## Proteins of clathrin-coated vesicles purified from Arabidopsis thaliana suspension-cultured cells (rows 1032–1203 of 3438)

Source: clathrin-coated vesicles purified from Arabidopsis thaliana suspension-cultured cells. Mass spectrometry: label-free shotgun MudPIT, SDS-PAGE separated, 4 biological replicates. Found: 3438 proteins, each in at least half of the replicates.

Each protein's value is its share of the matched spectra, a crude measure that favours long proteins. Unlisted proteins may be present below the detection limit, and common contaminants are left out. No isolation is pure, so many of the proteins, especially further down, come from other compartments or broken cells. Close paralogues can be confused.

gene	accession	name	amount (%)	found in	annotated in
FLA8	O22126	Fasciclin-like arabinogalactan protein 8	0.011	3/4	cell membrane
At1g29470/At2g34300	Q6NPR7	Probable methyltransferase PMT24	0.011	3/4	Golgi
CAT1	Q84MA5	Cationic amino acid transporter 1	0.011	3/4	membrane
KAS1	P52410	3-oxoacyl-[acyl-carrier-protein] synthase I, chloroplastic	0.011	3/4	plastid and chloroplast
GRXC2	Q9FNE2	Glutaredoxin-C2	0.011	3/4	cytoplasm
CAD5	O49482	Cinnamyl alcohol dehydrogenase 5	0.011	3/4	
CAD1	Q9CAI3	Probable cinnamyl alcohol dehydrogenase 1	0.011	3/4	
CKL5	Q9ZUP4	Casein kinase 1-like protein 5	0.011	3/4	cytoplasm
SUC3	O80605	Sucrose transport protein SUC3	0.011	2/4	cell membrane
GAE1	Q9M0B6	UDP-glucuronate 4-epimerase 1	0.011	2/4	Golgi
AT3G57000.1	AT3G57000.1	nucleolar essential protein-related	0.011	2/4	
ATG9	Q8RUS5	Autophagy-related protein 9	0.011	2/4	preautophagosomal structure membrane
ARP7	Q8L4Y5	Actin-related protein 7	0.011	2/4	nucleus and cytoplasm
PAT07	Q0WQK2	Probable protein S-acyltransferase 7	0.011	2/4	cell membrane
EXO70B1	Q9FGH9	Exocyst complex component EXO70B1	0.011	2/4	cytoplasmic vesicle and phagosome
BRL3	Q9LJF3	Receptor-like protein kinase BRI1-like 3	0.011	2/4	cell membrane
At5g63680	AT5G63680	Pyruvate kinase family protein	0.011	3/4	
RTNLB4	Q9FFS0	Reticulon-like protein B4	0.011	3/4	endoplasmic reticulum
At1g52370	AT1G52370	Large ribosomal subunit protein uL22c	0.011	3/4	
APT1	P31166	Adenine phosphoribosyltransferase 1, chloroplastic	0.011	4/4	plastid and chloroplast
CYP19-1	Q38900	Peptidyl-prolyl cis-trans isomerase CYP19-1	0.011	3/4	cytoplasm
At3g11400	AT3G11400	eukaryotic translation initiation factor 3G1	0.011	3/4	
AT1G45688.1	AT1G45688.1	unknown protein	0.011	2/4	
AT1G48620.1	AT1G48620.1	high mobility group A5	0.011	2/4	
CKA4	O64816	Casein kinase II subunit alpha-4, chloroplastic	0.011	2/4	plastid and chloroplast
TPC1	Q94KI8	Two pore calcium channel protein 1	0.011	2/4	vacuole
At5g18420	AT5G18420	unknown protein	0.011	2/4	
CALS12	Q9ZT82	Callose synthase 12	0.011	2/4	cell membrane
AT2G39210.1	AT2G39210.1	Major facilitator superfamily protein	0.011	2/4	
RH52	Q9M2F9	DEAD-box ATP-dependent RNA helicase 52	0.011	2/4	
SCAMP1	Q9SKT3	Secretory carrier-associated membrane protein 1	0.011	3/4	cell membrane and cytoplasmic vesicle
APT3	Q9SUW2	Adenine phosphoribosyltransferase 3	0.011	4/4	cytoplasm
RPS26C	Q9LYK9	Small ribosomal subunit protein eS26x	0.011	3/4	
HISN4	Q9SZ30	Imidazole glycerol phosphate synthase hisHF, chloroplastic	0.011	3/4	plastid and chloroplast
FAX3	Q9ZVH7	Protein FATTY ACID EXPORT 3, chloroplastic	0.011	4/4	plastid and chloroplast
SH3P1	Q9C865	SH3 domain-containing protein 1	0.011	3/4	cytoplasmic vesicle and clathrin-coated vesicle
ARAC4	Q38919	Rac-like GTP-binding protein ARAC4	0.011	3/4	cytoplasm and cell membrane
At4g04940	AT4G04940	transducin family protein / WD-40 repeat family protein	0.011	3/4	
RPS14B	Q9CAX6	Small ribosomal subunit protein uS11y	0.011	3/4	cytoplasm
NDK1	P39207	Nucleoside diphosphate kinase 1	0.011	3/4	peroxisome and nucleus
ABCB1	Q9ZR72	ABC transporter B family member 1	0.011	3/4	cell membrane
G6PD6	Q9FJI5	Glucose-6-phosphate 1-dehydrogenase 6, cytoplasmic	0.011	3/4	cytoplasm and cytosol
At1g62020	Q94A40	Coatomer subunit alpha-1	0.011	2/4	cytoplasm and Golgi
At1g07360	Q9LNV5	Zinc finger CCCH domain-containing protein 4	0.011	2/4	
MDAR2	Q93WJ8	Monodehydroascorbate reductase 2	0.011	2/4	cytoplasm
FLA4	Q9SNC3	Fasciclin-like arabinogalactan protein 4	0.011	2/4	cell membrane
At3g13620	Q9LHN7	Probable polyamine transporter At3g13620	0.011	2/4	cell membrane
AT2G19440.1	AT2G19440.1	O-Glycosyl hydrolases family 17 protein	0.011	2/4	
AT5G17910.1	AT5G17910.1		0.011	2/4	
PLL1	O82302	Protein phosphatase 2C 29	0.011	2/4	nucleus
PXC3	O22938	Leucine-rich repeat receptor-like tyrosine-protein kinase PXC3	0.011	2/4	cell membrane
GAPC1	P25858	Glyceraldehyde-3-phosphate dehydrogenase GAPC1, cytosolic	0.011	3/4	cytoplasm and nucleus
GET3B	A1L4Y1	ATPase GET3B	0.011	3/4	plastid and chloroplast
RPP2A	P51407	Large ribosomal subunit protein P2z	0.011	3/4	
VPS20.2	Q9FY89	Vacuolar protein sorting-associated protein 20 homolog 2	0.011	4/4	endosome membrane
FLS2	Q9FL28	LRR receptor-like serine/threonine-protein kinase FLS2	0.011	3/4	cell membrane and endosome membrane
At3g07300	AT3G07300	Translation initiation factor eIF2B subunit beta	0.011	3/4	
At4g35850	Q8VYR5	Pentatricopeptide repeat-containing protein At4g35850, mitochondrial	0.011	4/4	mitochondrion
ERF1-1	Q39097	Eukaryotic peptide chain release factor subunit 1-1	0.011	3/4	cytoplasm
PEPR2	Q9FZ59	Leucine-rich repeat receptor-like protein kinase PEPR2	0.01	3/4	cell membrane
FLA13	Q9FFH6	Fasciclin-like arabinogalactan protein 13	0.01	3/4	cell membrane
LTPG13/LTPG14	O64864	Non-specific lipid transfer protein GPI-anchored 13	0.01	3/4	cell membrane
At1g07830	AT1G07830	ribosomal protein L29 family protein	0.01	3/4	
CPK7	Q38873	Calcium-dependent protein kinase 7	0.01	3/4	cell membrane
JASON	F4IDQ5	Protein JASON	0.01	2/4	
AT1G51850.1	AT1G51850.1	Leucine-rich repeat protein kinase family protein	0.01	2/4	
RH28	Q9ZRZ8	DEAD-box ATP-dependent RNA helicase 28	0.01	2/4	
SCC3	O82265	Sister-chromatid cohesion protein 3	0.01	2/4	nucleus and chromosome
PPOX2	Q8S9J1	Protoporphyrinogen oxidase 2, chloroplastic/mitochondrial	0.01	2/4	plastid and chloroplast
At5g50380	AT5G50380	exocyst subunit exo70 family protein F1	0.01	2/4	
YIP4A	O64614	Protein YIP4a	0.01	2/4	Golgi
At1g08700	O64668	Presenilin-like protein At1g08700	0.01	2/4	endoplasmic reticulum and Golgi
ABCC5/ABCC3	Q7GB25	ABC transporter C family member 5	0.01	3/4	membrane
SERK2/SERK1/BAK1	Q9XIC7	Somatic embryogenesis receptor kinase 2	0.01	3/4	cell membrane
At4g36440	AT4G36440	unknown protein	0.01	3/4	
At3g47570	C0LGP4	Probable LRR receptor-like serine/threonine-protein kinase At3g47570	0.01	4/4	cell membrane
At3g03920	Q8VZT0	Putative H/ACA ribonucleoprotein complex subunit 1-like protein 1	0.01	4/4	nucleus and nucleolus
ABCC10	Q9LYS2	ABC transporter C family member 10	0.01	3/4	membrane
RPS25D/RPS25E	Q8GYL5	Small ribosomal subunit protein eS25x	0.01	3/4	
FH6	Q9FJX6	Formin-like protein 6	0.01	2/4	membrane
AVT6E	Q9M8L9	Amino acid transporter AVT6E	0.01	2/4	endoplasmic reticulum and vacuole
At1g30570	Q9SA72	Probable receptor-like protein kinase At1g30570	0.01	2/4	cell membrane
AIR9	F4IIU4	187-kDa microtubule-associated protein AIR9	0.01	2/4	cytoplasm and cell cortex
CEL3	Q9C9H5	Endoglucanase 9	0.01	2/4	secreted and cell wall
OFUT5	Q84WU0	O-fucosyltransferase 5	0.01	2/4	membrane
LECRKS1	Q9M9E0	L-type lectin-domain containing receptor kinase S.1	0.01	2/4	cell membrane
ATPC	Q96250	ATP synthase subunit gamma, mitochondrial	0.01	3/4	mitochondrion
At1g30630	Q9SA78	Coatomer subunit epsilon-1	0.01	3/4	cytoplasm and Golgi
GRF7	Q96300	14-3-3-like protein GF14 nu	0.01	4/4	nucleus and cytoplasm
ARP9	Q9LSW2	Actin-related protein 9	0.01	3/4	
DHS1	P29976	Phospho-2-dehydro-3-deoxyheptonate aldolase 1, chloroplastic	0.01	3/4	plastid and chloroplast
SSL12	P94111	Protein STRICTOSIDINE SYNTHASE-LIKE 12	0.01	3/4	vacuole
RPS7	P92557	Small ribosomal subunit protein uS7m	0.01	3/4	mitochondrion
SYP51	Q9SA23	Syntaxin-51	0.01	3/4	Golgi and prevacuolar compartment membrane
At2g21620	AT2G21620	Adenine nucleotide alpha hydrolases-like superfamily protein	0.01	4/4	
At5g22050	AT5G22050	Protein kinase superfamily protein	0.01	4/4	
At4g13180	AT4G13180	NAD(P)-binding Rossmann-fold superfamily protein	0.01	3/4	
UGD3	Q9LF33	UDP-glucose 6-dehydrogenase 3	0.01	3/4	
VIP3	Q9SZQ5	WD repeat-containing protein VIP3	0.01	3/4	nucleus and cytoplasm
At4g17270/At5g47540	Q9M0M4	Putative MO25-like protein At4g17270	0.01	4/4	
RABE1E	Q9SF91	Ras-related protein RABE1e	0.01	4/4	Golgi and cell membrane
At4g01700	AT4G01700	Chitinase family protein	0.01	3/4	
At1g60710/At1g60730/At1g60750	Q93ZN2	Probable aldo-keto reductase 4	0.01	3/4	
KOR3	Q9STW8	Endoglucanase 21	0.01	3/4	cell membrane
SCPL45	Q93Y09	Serine carboxypeptidase-like 45	0.01	3/4	secreted
SAM1/SAM2	P23686	S-adenosylmethionine synthase 1	0.01	3/4	cytoplasm
At3g17250	Q9LUU7	Probable protein phosphatase 2C 43	0.01	3/4	
At5g19510	Q9SCX3	Elongation factor 1-beta 2	0.01	4/4	
At3g17940	AT3G17940	Galactose mutarotase-like superfamily protein	0.0099	3/4	
AT5G08540.1	AT5G08540.1	unknown protein	0.0099	4/4	
At3g50050	AT3G50050	Eukaryotic aspartyl protease family protein	0.0099	2/4	
AT1G25260.1	AT1G25260.1	Ribosomal protein L10 family protein	0.0099	2/4	
SPPL3	Q4V3B8	Signal peptide peptidase-like 3	0.0099	2/4	endosome membrane
GAUT8	Q9LSG3	Galacturonosyltransferase 8	0.0099	2/4	Golgi
AATL1	Q9SX98	Lysine histidine transporter-like 8	0.0099	2/4	cell membrane
At4g30990	AT4G30990	ARM repeat superfamily protein	0.0099	2/4	
TOR1	Q9T041	Microtubule-associated protein TORTIFOLIA1	0.0099	2/4	cytoplasm and cytoskeleton
ENODL1	Q9FN39	Early nodulin-like protein 1	0.0099	2/4	cell membrane
RPS25B	Q9SIK2	Small ribosomal subunit protein eS25y	0.0099	3/4	
RPS16-2	Q9LTS6	Small ribosomal subunit protein bS16m/bS16c	0.0099	3/4	mitochondrion and plastid
PLDDELTA	Q9C5Y0	Phospholipase D delta	0.0098	2/4	cell membrane
CRK5	Q9SCS2	CDPK-related kinase 5	0.0098	2/4	membrane
PP2AA2	Q38950	Serine/threonine-protein phosphatase 2A 65 kDa regulatory subunit A beta isoform	0.0098	2/4	cytoplasm and cytosol
At2g21390	Q9SJT9	Coatomer subunit alpha-2	0.0098	2/4	cytoplasm and Golgi
IMPA6	Q9FWY7	Importin subunit alpha-6	0.0098	2/4	nucleus
ASN3	Q9LFU1	Asparagine synthetase [glutamine-hydrolyzing] 3	0.0098	2/4	
RNJ	Q84W56	Ribonuclease J	0.0098	2/4	plastid and chloroplast
PI4KB1	Q9FMJ0	Phosphatidylinositol 4-kinase beta 1	0.0098	2/4	cell membrane and Golgi
DGK3	Q8VZG1	Diacylglycerol kinase 3	0.0098	2/4	
NOP2B	Q8VYM6	26S rRNA (cytosine-C(5))-methyltransferase NOP2B	0.0098	2/4	nucleus and nucleolus
CRK14	Q8H199	Cysteine-rich receptor-like protein kinase 14	0.0098	2/4	membrane
At3g11710	Q9ZPI1	Lysine--tRNA ligase, cytoplasmic	0.0098	2/4	cytoplasm and cytosol
CERK1	A8R7E6	Chitin elicitor receptor kinase 1	0.0098	2/4	cell membrane
At4g15770	AT4G15770	RNA binding	0.0098	2/4	
At1g29320	AT1G29320	Transducin/WD40 repeat-like superfamily protein	0.0098	2/4	
PIP2-1	P43286	Aquaporin PIP2-1	0.0098	2/4	cell membrane
At5g65240	C0LGX1	Probable LRR receptor-like serine/threonine-protein kinase At5g65240	0.0098	3/4	cell membrane
POP2	Q94CE5	Gamma-aminobutyrate transaminase POP2, mitochondrial	0.0098	4/4	mitochondrion
MCTP6	Q9SKA3	Multiple C2 domain and transmembrane region protein 6	0.0098	3/4	cell membrane and cytoplasm
RSZ21/RSZ22A/RSZ22	O81127	Serine/arginine-rich splicing factor RSZ21	0.0098	4/4	nucleus
AT5G51400.1	AT5G51400.1	PLAC8 family protein	0.0098	3/4	
NRS/ER	Q9LQ04	Bifunctional dTDP-4-dehydrorhamnose 3,5-epimerase/dTDP-4-dehydrorhamnose reductase	0.0098	3/4	
At3g05100	AT3G05100	S-adenosyl-L-methionine-dependent methyltransferases superfamily protein	0.0097	3/4	
At5g27670	Q94F49	Probable histone H2A.5	0.0097	3/4	nucleus and chromosome
At5g06360	AT5G06360	Ribosomal protein S8e family protein	0.0096	3/4	
At5g64090	AT5G64090	Hyccin	0.0096	3/4	
EBP2	Q9LUJ5	Probable rRNA-processing protein EBP2 homolog	0.0096	3/4	nucleus and nucleolus
RGP1/RGP2	Q9SRT9	UDP-arabinopyranose mutase 1	0.0096	3/4	cytoplasm and cytosol
KEG	Q9FY48	E3 ubiquitin-protein ligase KEG	0.0096	3/4	Golgi and early endosome
At5g65290	AT5G65290	LMBR1-like membrane protein	0.0095	3/4	
RABF2B	Q9SN68	Ras-related protein RABF2b	0.0095	3/4	early endosome membrane and endosome membrane
GB1	P49177	Guanine nucleotide-binding protein subunit beta	0.0095	3/4	cell membrane and cytoplasm
PUB44	Q9LM76	U-box domain-containing protein 44	0.0095	3/4	
At1g16350	Q9SA34	Inosine-5'-monophosphate dehydrogenase 2	0.0095	3/4	cytoplasm
YSL2	Q6R3K9	Metal-nicotianamine transporter YSL2	0.0095	3/4	cell membrane
RS31	P92964	Serine/arginine-rich splicing factor RS31	0.0095	4/4	nucleus and nucleoplasm
CYOP/OOP	Q949P2	Probable cytosolic oligopeptidase A	0.0095	3/4	cytoplasm and cytosol
At5g48800	Q9FKB6	BTB/POZ domain-containing protein At5g48800	0.0094	2/4	
At5g10020	Q0WR59	Probable inactive receptor kinase At5g10020	0.0094	2/4	membrane
RPS27B	Q9M2F1	Small ribosomal subunit protein eS27y	0.0094	2/4	
At3g07080	AT3G07080	EamA-like transporter family	0.0094	2/4	
CUL1	Q94AH6	Cullin-1	0.0094	2/4	nucleus and cytoplasm
At4g25730	AT4G25730	FtsJ-like methyltransferase family protein	0.0094	2/4	
VCL1	Q93VQ0	Protein VACUOLELESS1	0.0094	2/4	vacuole and prevacuolar compartment membrane
AAP3	Q39134	Amino acid permease 3	0.0094	2/4	cell membrane and nucleus
At4g18030	Q94EJ6	Probable methyltransferase PMT14	0.0094	3/4	Golgi
At5g55070	Q9FLQ4	Dihydrolipoyllysine-residue succinyltransferase component of 2-oxoglutarate dehydrogenase complex 1, mitochondrial	0.0092	2/4	mitochondrion
CPK31	Q9S9V0	Calcium-dependent protein kinase 31	0.0092	2/4	membrane
At1g06720	AT1G06720	P-loop containing nucleoside triphosphate hydrolases superfamily protein	0.0092	2/4	
RPS16C	Q42340	Small ribosomal subunit protein uS9x	0.0092	2/4	cytoplasm
AT3G18035.1	AT3G18035.1	winged-helix DNA-binding transcription factor family protein	0.0092	2/4	
CLMP1	O48802	Protein CLMP1	0.0092	2/4	cytoplasm